**PA14_07355 – CMD domain-containing protein in Pseudomonas aeruginosa**

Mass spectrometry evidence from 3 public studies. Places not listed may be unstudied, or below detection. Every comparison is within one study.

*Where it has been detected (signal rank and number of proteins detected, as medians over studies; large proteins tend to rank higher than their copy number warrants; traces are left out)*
* pellicle biofilm  rank 340 of 1800 (1 study)

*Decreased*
* Pseudomonas aeruginosa UCBPP-PA14 cells in MOPS minimal medium | nutrient-replete growth vs 48 h nitrogen starvation | 15× (n=4)
* Pseudomonas aeruginosa PA14 liquid cultures | 3 h vs 1 h of growth | 2.1× (n=4)
* Pseudomonas aeruginosa PA14 liquid cultures | 6 h vs 1 h of growth | 2× (n=4)